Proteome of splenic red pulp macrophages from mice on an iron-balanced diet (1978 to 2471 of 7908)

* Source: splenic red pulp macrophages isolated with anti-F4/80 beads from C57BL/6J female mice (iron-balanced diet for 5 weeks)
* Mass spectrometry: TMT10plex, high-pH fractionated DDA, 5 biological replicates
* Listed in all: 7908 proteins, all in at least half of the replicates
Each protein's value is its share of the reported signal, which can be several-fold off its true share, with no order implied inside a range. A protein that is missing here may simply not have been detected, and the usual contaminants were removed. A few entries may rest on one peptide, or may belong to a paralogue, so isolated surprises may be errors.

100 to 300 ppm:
* 6430548M08Rik Protein 6430548M08Rik
* A0A140T8K6 60S ribosomal protein L36
* Aacs Acetoacetyl-CoA synthetase
* Aarsd1 Alanyl-tRNA editing protein Aarsd1
* Abcc1 ATP-binding cassette, sub-family C (CFTR/MRP), member 1
* Abcf3 ATP-binding cassette sub-family F member 3
* Abhd12 Lysophosphatidylserine lipase ABHD12
* Abhd14b Protein ABHD14B
* Acbd3 Acyl-Coenzyme A binding domain containing 3, isoform CRA_b
* Acp2 Lysosomal acid phosphatase
* Acss2 Acetyl-coenzyme A synthetase, cytoplasmic
* Adap1 Protein Adap1
* Adgre5 Protein Adgre5
* Adnp Activity-dependent neuroprotector homeobox protein
* Adpgk ADP-dependent glucokinase
* Adprh ADP-ribosylhydrolase ARH1
* Afdn Afadin
* Agap2 Arf-GAP with GTPase, ANK repeat and PH domain-containing protein 2
* Agpat3 1-acyl-sn-glycerol-3-phosphate acyltransferase gamma
* Aif1 Allograft inflammatory factor 1
* Aimp2 Aminoacyl tRNA synthase complex-interacting multifunctional protein 2
* Akr1b7 Aldo-keto reductase family 1 member B7
* Aldh7a1 Alpha-aminoadipic semialdehyde dehydrogenase
* Amdhd2 N-acetylglucosamine-6-phosphate deacetylase
* Ampd2 AMP deaminase 2
* Anapc4 Anaphase promoting complex subunit 4, isoform CRA_b
* Ank1 Ankyrin-1
* Ankhd1 Protein Ankhd1
* Appl2 DCC-interacting protein 13-beta
* Aqp1 Aquaporin-1
* Araf Serine/threonine-protein kinase A-Raf
* Arfgap1 ADP-ribosylation factor GTPase-activating protein 1
* Arhgap12 Rho GTPase-activating protein 12
* Arhgap15 Rho GTPase activating protein 15, isoform CRA_c
* Arhgap17 Rho GTPase-activating protein 17
* Arhgap26 Rho GTPase-activating protein 26
* Arhgap5 Rho GTPase-activating protein 5
* Arhgef18 Rho guanine nucleotide exchange factor 18
* Arid4a AT-rich interactive domain-containing protein 4A
* Armt1 Damage-control phosphatase ARMT1
* Arpc5l Actin-related protein 2/3 complex subunit 5
* Atm Serine-protein kinase ATM
* Atp1a3 Sodium/potassium-transporting ATPase subunit alpha
* Atp5f1e ATP synthase F(1) complex subunit epsilon, mitochondrial
* Atp7a Copper-transporting ATPase 1
* Auh Methylglutaconyl-CoA hydratase, mitochondrial
* Babam1 BRISC and BRCA1-A complex member 1
* Bag6 Large proline-rich protein BAG6
* Bcap29 B-cell receptor-associated protein 29
* Bles03 UPF0696 protein C11orf68 homolog
* Bphl Serine hydrolase BPHL
* Brd2 Bromodomain-containing protein 2
* Brix1 Ribosome biogenesis protein BRX1 homolog
* Bud31 Protein BUD31 homolog
* Calu Calumenin
* Capns1 Calpain small subunit 1
* Casp7 Caspase-7
* Cavin2 Caveolae-associated protein 2
* Cbr2 Carbonyl reductase [NADPH] 2
* Cbr4 3-oxoacyl-[acyl-carrier-protein] reductase
* Ccdc47 PAT complex subunit CCDC47
* Cd180 CD180 antigen
* Cd5 T-cell surface glycoprotein CD5
* Cd8b T-cell surface glycoprotein CD8 beta chain
* Cdc73 Parafibromin
* Cdk1 Cyclin-dependent kinase 1
* Cdk13 Cyclin-dependent kinase 13
* Cemip2 Cell surface hyaluronidase
* Chd3 Protein Chd3
* Chd8 Chromodomain-helicase-DNA-binding protein 8
* Chi3l1 Chitinase-3-like protein 1
* Ckap4 Cytoskeleton-associated protein 4
* Clca3a1 Calcium-activated chloride channel regulator 3A-1
* Clic4 Chloride intracellular channel protein
* Clptm1 Putative lipid scramblase CLPTM1
* Clta Clathrin light chain A
* Clybl Citramalyl-CoA lyase, mitochondrial
* Cmah Cytidine monophosphate-N-acetylneuraminic acid hydroxylase
* Cmbl Carboxymethylenebutenolidase homolog
* Cog4 Conserved oligomeric Golgi complex subunit 4
* Col14a1 Collagen alpha-1(XIV) chain
* Coro2a Coronin
* Cox5b Cytochrome c oxidase subunit 5B, mitochondrial
* Cp Ceruloplasmin
* Cpox Oxygen-dependent coproporphyrinogen-III oxidase, mitochondrial
* Cpq Carboxypeptidase Q
* Cpsf7 Cleavage and polyadenylation specificity factor subunit 7
* Crk Adapter molecule crk
* Cryl1 Crystallin, lamda 1, isoform CRA_a
* Cryz Quinone oxidoreductase
* Csf1r Macrophage colony-stimulating factor 1 receptor
* Csgalnact2 Chondroitin sulfate N-acetylgalactosaminyltransferase 2
* Csnk1a1 Casein kinase I isoform alpha
* Csnk2b Casein kinase II subunit beta
* Cstf3 Cleavage stimulation factor subunit 3
* Ctage5 cTAGE family member 5
* Ctnna1 Catenin alpha-1
* Ctsz Cathepsin Z
* Cyb5r1 NADH-cytochrome b5 reductase 1
* Cyc1 Cytochrome c1, heme protein, mitochondrial
* Cyth1 Cytohesin-1
* Czib Protein 0610037L13Rik
* Dars2 Aspartate--tRNA ligase, mitochondrial
* Dcaf1 DDB1- and CUL4-associated factor 1
* Dcaf11 DDB1- and CUL4-associated factor 11
* Dcaf8 DDB1- and CUL4-associated factor 8
* Ddx47 DEAD (Asp-Glu-Ala-Asp) box polypeptide 47
* Ddx60 Protein Ddx60
* Decr1 2,4-dienoyl-CoA reductase, mitochondrial
* Dennd3 DENN domain-containing protein 3
* Dffa DNA fragmentation factor subunit alpha
* Dhdh Trans-1,2-dihydrobenzene-1,2-diol dehydrogenase
* Diexf Digestive organ expansion factor homolog
* Dis3l DIS3-like exonuclease 1
* Dnajb4 DnaJ homolog subfamily B member 4
* Dnajc10 DnaJ homolog subfamily C member 10
* Dnttip2 Deoxynucleotidyltransferase terminal-interacting protein 2
* Dock4 Dedicator of cytokinesis protein 4
* Dop1b Protein DOP1B
* Dpp7 Dipeptidyl peptidase 2
* Drg2 Developmentally-regulated GTP-binding protein 2
* Dst Dystonin
* Dtymk Thymidylate kinase
* Dync1li2 Cytoplasmic dynein 1 light intermediate chain 2
* Dynll2 Dynein light chain 2, cytoplasmic
* Eci1 Enoyl-CoA delta isomerase 1, mitochondrial
* Eef2k Eukaryotic elongation factor 2 kinase
* Efl1 Elongation factor-like GTPase 1
* Efr3a Protein EFR3 homolog A
* Eif2ak2 Interferon-induced, double-stranded RNA-activated protein kinase
* Eif2ak4 eIF-2-alpha kinase GCN2
* Eif3m Eukaryotic translation initiation factor 3 subunit M
* Eif5a Eukaryotic translation initiation factor 5A
* Elane Neutrophil elastase
* Emb Embigin
* Emc7 ER membrane protein complex subunit 7
* Emg1 Ribosomal RNA small subunit methyltransferase NEP1
* Ep300 Histone acetyltransferase p300
* Ercc2 General transcription and DNA repair factor IIH helicase subunit XPD
* Ercc3 General transcription and DNA repair factor IIH helicase/translocase subunit XPB
* Ergic1 1200007D18Rik protein
* Ero1a ERO1-like protein alpha
* Exoc5 Exocyst complex component 5
* Exoc7 Exocyst complex component 7
* Exosc6 Exosome complex component MTR3
* Exosc8 CBP-interacting protein 3
* Exosc9 Exosome complex component RRP45
* Faf1 FAS-associated factor 1
* Fam21 WASH complex subunit FAM21
* Fam98b Protein FAM98B
* Far1 Fatty acyl-CoA reductase 1
* Fbxl20 F-box/LRR-repeat protein 20
* Fdps Farnesyl pyrophosphate synthase
* Fech Ferrochelatase, mitochondrial
* Filip1l Filamin A-interacting protein 1-like
* Fmnl2 Formin-like protein 2
* Fn3krp Ketosamine-3-kinase
* Ftsj3 pre-rRNA 2'-O-ribose RNA methyltransferase FTSJ3
* Fubp3 Far upstream element (FUSE) binding protein 3
* Fus RNA-binding protein FUS
* Fut8 Alpha-(1,6)-fucosyltransferase
* G3bp2 Ras GTPase-activating protein-binding protein 2
* Gabpa GA-binding protein alpha chain
* Galk2 N-acetylgalactosamine kinase
* Galnt1 Polypeptide N-acetylgalactosaminyltransferase 1
* Galnt7 N-acetylgalactosaminyltransferase 7
* Gcdh Glutaryl-CoA dehydrogenase, mitochondrial
* Gclm Glutamate--cysteine ligase regulatory subunit
* Ggh Gamma-glutamyl hydrolase
* Gigyf2 PERQ amino acid-rich with GYF domain-containing protein 2
* Gla Alpha-galactosidase A
* Gls Glutaminase kidney isoform, mitochondrial
* Gm20390 Nucleoside diphosphate kinase
* Gm3839 Glyceraldehyde-3-phosphate dehydrogenase
* Gmfg Glia maturation factor gamma
* Gnb2 Guanine nucleotide-binding protein G(I)/G(S)/G(T) subunit beta-2
* Gnl2 Nucleolar GTP-binding protein 2
* Gpcpd1 Glycerophosphocholine phosphodiesterase GPCPD1
* Grhpr Glyoxylate reductase/hydroxypyruvate reductase
* Gstk1 Glutathione S-transferase kappa 1
* Gstp1 Glutathione S-transferase P 1
* Gtf2b Transcription initiation factor IIB
* Gtf2f1 General transcription factor IIF subunit 1
* Hacd2 Very-long-chain (3R)-3-hydroxyacyl-CoA dehydratase 2
* Hacd3 Very-long-chain (3R)-3-hydroxyacyl-CoA dehydratase 3
* Hagh Hydroxyacyl glutathione hydrolase
* Hat1 Histone acetyltransferase type B catalytic subunit
* Hbbt1 Beta-globin
* Hdac6 Protein deacetylase HDAC6
* Hdgf Hepatoma-derived growth factor
* Hpf1 Histone PARylation factor 1
* Hsd17b10 3-hydroxyacyl-CoA dehydrogenase type-2
* Hspa1b Heat shock 70 kDa protein 1B
* Hspa2 Heat shock-related 70 kDa protein 2
* Ifi203 Interferon-activable protein 203
* Iglv1 Protein Iglv1
* Ilvbl 2-hydroxyacyl-CoA lyase 2
* Impa2 Inositol (Myo)-1(Or 4)-monophosphatase 2, isoform CRA_b
* Impdh1 Inosine-5'-monophosphate dehydrogenase
* Inpp5f Phosphatidylinositide phosphatase SAC2
* Inppl1 Phosphatidylinositol 3,4,5-trisphosphate 5-phosphatase 2
* Ints6 Integrator complex subunit 6
* Ipo7 Importin-7
* Irf3 Interferon regulatory factor 3
* Irf8 Interferon regulatory factor 8
* Irgm1 Immunity-related GTPase family M protein 1
* Isca2 Iron-sulfur cluster assembly 2 homolog, mitochondrial
* Ist1 IST1 homolog
* Itch E3 ubiquitin-protein ligase Itchy
* Itga1 Integrin alpha-1
* Itga2 Integrin alpha-2
* Itgb2l Integrin beta
* Kdm2a F-box and leucine-rich repeat protein 11
* Kdm3b Lysine-specific demethylase 3B
* Kdm6a Lysine-specific demethylase 6A
* Kif1b Kinesin-like protein KIF1B
* Kmo Kynurenine 3-monooxygenase
* Kntc1 Kinetochore-associated protein 1
* Kyat3 Kynurenine--oxoglutarate transaminase 3
* Kynu Kynureninase
* Lamp1 Lysosome-associated membrane glycoprotein 1
* Letm1 Mitochondrial proton/calcium exchanger protein
* Lsg1 Large subunit GTPase 1 homolog
* Lsm7 U6 snRNA-associated Sm-like protein LSm7
* Ly9 T-lymphocyte surface antigen Ly-9
* Man1a1 Mannosyl-oligosaccharide 1,2-alpha-mannosidase IA
* Map2k1 Dual specificity mitogen-activated protein kinase kinase 1
* Map2k3 Dual specificity mitogen-activated protein kinase kinase 3
* Map3k5 Mitogen-activated protein kinase kinase kinase 5
* Mapk3 Mitogen-activated protein kinase 3
* Mapre1 Microtubule-associated protein RP/EB family member 1
* Mapre2 Microtubule-associated protein RP/EB family member 2
* Mark2 Serine/threonine-protein kinase MARK2
* Mat2b Methionine adenosyltransferase 2 subunit beta
* Mboat7 Membrane-bound acylglycerophosphatidylinositol O-acyltransferase MBOAT7
* Med14 Mediator of RNA polymerase II transcription subunit 14
* Med17 Mediator of RNA polymerase II transcription subunit 17
* Mien1 Migration and invasion enhancer 1
* Mindy1 Ubiquitin carboxyl-terminal hydrolase MINDY-1
* Mlycd Malonyl-CoA decarboxylase, mitochondrial
* Mms19 MMS19 nucleotide excision repair protein homolog
* Mob2 MOB kinase activator 2
* Mre11 Double-strand break repair protein MRE11
* Mrpl3 Large ribosomal subunit protein uL3m
* Mrpl44 Large ribosomal subunit protein mL44
* Mrps9 Small ribosomal subunit protein uS9m
* Msra Mitochondrial peptide methionine sulfoxide reductase
* Mta3 Metastasis-associated protein MTA3
* Mtch2 Mitochondrial carrier homolog 2
* Mtif2 Translation initiation factor IF-2, mitochondrial
* Mtmr1 Myotubularin-related protein 1
* Mtmr12 Myotubularin-related protein 12
* Mtx1 Metaxin-1
* Mvd Diphosphomevalonate decarboxylase
* Mydgf Myeloid-derived growth factor
* Myo1e Unconventional myosin-Ie
* Naa16 N-alpha-acetyltransferase 16, NatA auxiliary subunit
* Naca Nascent polypeptide-associated complex subunit alpha, muscle-specific form
* Nadk NAD kinase
* Napa Alpha-soluble NSF attachment protein
* Ncaph Condensin complex subunit 2
* Ncbp3 Nuclear cap-binding protein subunit 3
* Ncln Nicalin
* Ncor1 Nuclear receptor co-repressor 1, isoform CRA_a
* Ncstn Nicastrin
* Ndufb5 NADH dehydrogenase (Ubiquinone) 1 beta subcomplex, 5, isoform CRA_e
* Ndufs3 NADH dehydrogenase [ubiquinone] iron-sulfur protein 3, mitochondrial
* Nedd4 E3 ubiquitin-protein ligase NEDD4
* Nemp1 Nuclear envelope integral membrane protein 1
* Nfatc2 Nuclear factor of activated T-cells, cytoplasmic 2
* Nhlrc2 NHL repeat containing 2
* Nipsnap2 Protein NipSnap homolog 2
* Nipsnap3b Protein NipSnap homolog 3B
* Nit2 Omega-amidase NIT2
* Nol6 Nucleolar protein 6
* Npc1 NPC intracellular cholesterol transporter 1
* Npepl1 Probable aminopeptidase NPEPL1
* Nploc4 Nuclear protein localization protein 4 homolog
* Nt5c 5'(3')-deoxyribonucleotidase, cytosolic type
* Nt5c2 Cytosolic purine 5'-nucleotidase
* Nt5dc1 5'-nucleotidase domain-containing protein 1
* Nucks1 Nuclear ubiquitous casein and cyclin-dependent kinase substrate 1
* Nudcd1 NudC domain-containing protein 1
* Nudt5 ADP-sugar pyrophosphatase
* Nup153 Nuclear pore complex protein Nup153
* Oas1a 2'-5'-oligoadenylate synthase 1A
* Oas3 2'-5'-oligoadenylate synthase 3
* Odr4 Protein odr-4 homolog
* Oplah 5-oxoprolinase
* P01631 Ig kappa chain V-II region 26-10
* P2rx4 P2X purinoceptor
* Palld Palladin
* Pan3 PAN2-PAN3 deadenylation complex subunit Pan3
* Paox Peroxisomal N(1)-acetyl-spermine/spermidine oxidase
* Papss2 Bifunctional 3'-phosphoadenosine 5'-phosphosulfate synthase 2
* Parvg Gamma-parvin
* Pcf11 Pre-mRNA cleavage complex 2 protein Pcf11
* Pcid2 PCI domain-containing protein 2
* Pcmt1 Protein-L-isoaspartate O-methyltransferase
* Pdcd4 Programmed cell death protein 4
* Pdk1 [Pyruvate dehydrogenase (acetyl-transferring)] kinase isozyme 1, mitochondrial
* Pdlim2 PDZ and LIM domain protein 2
* Pebp1 Phosphatidylethanolamine-binding protein 1
* Pes1 Pescadillo homolog
* Pfkm ATP-dependent 6-phosphofructokinase, muscle type
* Pi4k2a Phosphatidylinositol 4-kinase type 2-alpha
* Plbd2 Putative phospholipase B-like 2
* Plcb3 1-phosphatidylinositol 4,5-bisphosphate phosphodiesterase beta-3
* Plcl1 Inactive phospholipase C-like protein 1
* Pld3 5'-3' exonuclease PLD3
* Plekho2 Pleckstrin homology domain-containing family O member 2
* Pls1 Plastin-1
* Pogz Pogo transposable element with ZNF domain
* Pola2 DNA polymerase alpha subunit B
* Polr1b DNA-directed RNA polymerase I subunit RPA2
* Pon2 Serum paraoxonase/arylesterase 2
* Pon3 Serum paraoxonase/lactonase 3
* Ppan Suppressor of SWI4 1 homolog
* Ppig Peptidyl-prolyl cis-trans isomerase G
* Ppm1h Protein phosphatase 1H
* Ppme1 Protein phosphatase methylesterase 1
* Prdx5 Peroxiredoxin-5, mitochondrial
* Prkaa1 5'-AMP-activated protein kinase catalytic subunit alpha-1
* Prkag1 5'-AMP-activated protein kinase subunit gamma-1
* Prkcsh Glucosidase 2 subunit beta
* Psmb6 Proteasome subunit beta type-6
* Psmb9 Proteasome subunit beta type
* Psmd9 26S proteasome non-ATPase regulatory subunit 9
* Pspc1 Paraspeckle component 1
* Pstpip1 Proline-serine-threonine phosphatase-interacting protein 1
* Ptcd3 Small ribosomal subunit protein mS39
* Ptgr1 Prostaglandin reductase 1
* Ptgr2 Prostaglandin reductase 2
* Ptpn12 Tyrosine-protein phosphatase non-receptor type 12
* Ptpn9 Tyrosine-protein phosphatase non-receptor type 9
* Pum3 Pumilio homolog 3
* Pura Transcriptional activator protein Pur-alpha
* Pus1 Pseudouridylate synthase 1 homolog
* Pus7l Pseudouridylate synthase PUS7L
* Pwp1 Periodic tryptophan protein 1 homolog
* Qdpr Dihydropteridine reductase
* Rab2a Ras-related protein Rab-2A
* Rab35 RAB35, member RAS oncogene family
* Rab3gap1 Rab3 GTPase-activating protein catalytic subunit
* Rabep1 Rab GTPase-binding effector protein 1
* Rabgap1l Rab GTPase-activating protein 1-like
* Rabl6 Rab-like protein 6
* Rac1 RAS-related C3 botulinum substrate 1
* Rapgef6 Protein Rapgef6
* Rasgrp2 RAS guanyl-releasing protein 2
* Raver1 Ribonucleoprotein PTB-binding 1
* Rbbp4 Histone-binding protein RBBP4
* Rbbp5 Retinoblastoma-binding protein 5
* Rbck1 RanBP-type and C3HC4-type zinc finger-containing protein 1
* Rbm10 RNA-binding protein 10
* Rbm14 RNA-binding protein 14
* Rcsd1 CapZ-interacting protein
* Renbp N-acylglucosamine 2-epimerase
* Reps1 RalBP1-associated Eps domain-containing protein 1
* Rfc1 Replication factor C subunit 1
* Rfc2 Replication factor C (Activator 1) 2
* Rfc5 Replication factor C subunit 5
* Rgs18 Regulator of G-protein signaling 18
* Rgs3 Regulator of G-protein signaling 3
* Rhbdf2 Inactive rhomboid protein 2
* Rin3 Ras and Rab interactor 3
* Rmdn1 Regulator of microtubule dynamics protein 1
* Rnf31 E3 ubiquitin-protein ligase RNF31
* Rpl35a Large ribosomal subunit protein eL33
* Rpl37a Large ribosomal subunit protein eL43
* Rplp2 Large ribosomal subunit protein P2
* Rps10 Small ribosomal subunit protein eS10
* Rps17 Small ribosomal subunit protein eS17
* Rps27a Ubiquitin-ribosomal protein eS31 fusion protein
* Rragc Ras-related GTP-binding protein C
* Rras Ras-related protein R-Ras
* Rras2 Ras-related protein R-Ras2
* Rrp1b Ribosomal RNA processing protein 1 homolog B
* Rrp9 U3 small nucleolar RNA-interacting protein 2
* S2bpcox16 Protein Gm20498
* Sap18b Histone deacetylase complex subunit SAP18
* Sarnp SAP domain-containing ribonucleoprotein
* Sars2 Serine--tRNA ligase, mitochondrial
* Sbno1 Protein strawberry notch homolog 1
* Scaf11 Protein Scaf11
* Scrib Protein scribble homolog
* Sdr39u1 Epimerase family protein SDR39U1
* Sec11a Signal peptidase complex catalytic subunit SEC11
* Sec13 Protein SEC13 homolog
* Sec24d Protein Sec24d
* Sec63 Translocation protein SEC63 homolog
* Seh1l Nucleoporin SEH1
* Sema4d Semaphorin-4D
* Senp3 Sentrin-specific protease 3
* Sephs1 Selenide, water dikinase 1
* Serpinb6b NK13
* Setdb1 Histone-lysine N-methyltransferase SETDB1
* Sh2d3c SH2 domain-containing protein 3C
* Sh3glb1 Endophilin-B1
* Sirt2 NAD-dependent protein deacetylase sirtuin-2
* Slc15a4 Solute carrier family 15 member 4
* Slc25a22 Mitochondrial glutamate carrier 1
* Slc29a1 Equilibrative nucleoside transporter 1
* Slc4a1 Band 3 anion transport protein
* Smap2 Stromal membrane-associated protein 2
* Smarcal1 SWI/SNF-related matrix-associated actin-dependent regulator of chromatin subfamily A-like protein 1
* Smarcb1 SWI/SNF-related matrix-associated actin-dependent regulator of chromatin subfamily B member 1
* Smndc1 Survival of motor neuron-related-splicing factor 30
* Snrnp40 U5 small nuclear ribonucleoprotein 40 kDa protein
* Sntb2 Beta-2-syntrophin
* Snu13 NHP2-like protein 1
* Snx17 Sorting nexin-17
* Sp1 Trans-acting transcription factor 1
* Sp3 Transcription factor Sp3
* Specc1 Cytospin-B
* Spn Leukosialin
* Sptlc1 Serine palmitoyltransferase 1
* Srbd1 S1 RNA-binding domain-containing protein 1
* Srrm1 Serine/arginine repetitive matrix protein 1
* Stambp STAM-binding protein
* Stard5 StAR-related lipid transfer protein 5
* Stat5a Signal transducer and activator of transcription 5A
* Sting1 Stimulator of interferon genes protein
* Strbp Spermatid perinuclear RNA-binding protein
* Strip1 Striatin-interacting protein 1
* Strn3 Striatin-3
* Stx11 Syntaxin-11
* Stx4 Syntaxin-4
* Suds3 Sin3 histone deacetylase corepressor complex component SDS3
* Sumo1 Small ubiquitin-related modifier 1
* Supv3l1 ATP-dependent RNA helicase SUPV3L1, mitochondrial
* Taf1 Transcription initiation factor TFIID subunit 1
* Tapbp Tapasin
* Tapbpl Tapasin-related protein
* Tbc1d15 TBC1 domain family member 15
* Tbc1d2b TBC1 domain family member 2B
* Tbl1x F-box-like/WD repeat-containing protein TBL1X
* Tbl1xr1 F-box-like/WD repeat-containing protein TBL1XR1
* Tbl2 Transducin beta-like protein 2
* Thoc1 THO complex subunit 1
* Tmed7 Protein Tmed7
* Tmem214 Transmembrane protein 214
* Tmem63a Mechanosensitive cation channel TMEM63A
* Tmsb4x Thymosin beta-4
* Tnfaip8l2 Tumor necrosis factor alpha-induced protein 8-like protein 2
* Toe1 Target of EGR1 protein 1
* Tpd52l2 Tumor protein D54
* Tpt1 Translationally-controlled tumor protein
* Tra2a Transformer-2 protein homolog alpha
* Trappc11 Trafficking protein particle complex subunit 11
* Trappc9 Trafficking protein particle complex subunit 9
* Trim34a E3 ubiquitin-protein ligase TRIM34A
* Trmt1l RIKEN cDNA 1190005F20, isoform CRA_a
* Trmt5 tRNA (guanine(37)-N(1))-methyltransferase
* Trpv2 Transient receptor potential cation channel subfamily V member 2
* Tsfm Elongation factor Ts, mitochondrial
* Tsg101 Tumor susceptibility gene 101 protein
* Tsn RNA-binding protein
* Ttc5 Tetratricopeptide repeat protein 5
* Ttr Transthyretin
* Tubgcp2 Gamma-tubulin complex component 2
* Txndc17 Thioredoxin domain-containing protein 17
* Txnrd2 Thioredoxin reductase 2, mitochondrial
* Uba3 NEDD8-activating enzyme E1 catalytic subunit
* Ube2q1 Ubiquitin-conjugating enzyme E2 Q1
* Ube4b Ubiquitin conjugation factor E4 B
* Ubr1 E3 ubiquitin-protein ligase UBR1
* Ubxn6 UBX domain-containing protein 6
* Ufd1 Ubiquitin recognition factor in ER-associated degradation protein 1
* Ugdh UDP-glucose 6-dehydrogenase
* Uhrf1 E3 ubiquitin-protein ligase UHRF1
* Usp19 Ubiquitin carboxyl-terminal hydrolase 19
* Usp48 Ubiquitin carboxyl-terminal hydrolase 48
* Utp4 U3 small nucleolar RNA-associated protein 4 homolog
* Vav2 Guanine nucleotide exchange factor VAV2
* Virma Protein virilizer homolog
* Vps13d Protein Vps13d
* Vps4b Vacuolar protein sorting-associated protein 4B
* Vps53 Vacuolar protein sorting-associated protein 53 homolog
* Vrk2 Serine/threonine-protein kinase VRK2
* Vta1 Vacuolar protein sorting-associated protein VTA1 homolog
* Wdhd1 WD repeat and HMG-box DNA-binding protein 1
* Wdr26 WD repeat-containing protein 26
* Wdr37 WD repeat-containing protein 37
* Wdr43 WD repeat-containing protein 43
* Wdr81 WD repeat-containing protein 81
* Wdr82 MCG19514, isoform CRA_a
* Ykt6 Synaptobrevin homolog YKT6
* Ythdc1 YTH domain-containing protein 1
* Ythdc2 3'-5' RNA helicase YTHDC2
* Zadh2 Zinc binding alcohol dehydrogenase, domain containing 2
* Zcchc8 Zinc finger CCHC domain-containing protein 8
* Zfp800 MCG12507, isoform CRA_a
* Zmat2 Zinc finger matrin-type protein 2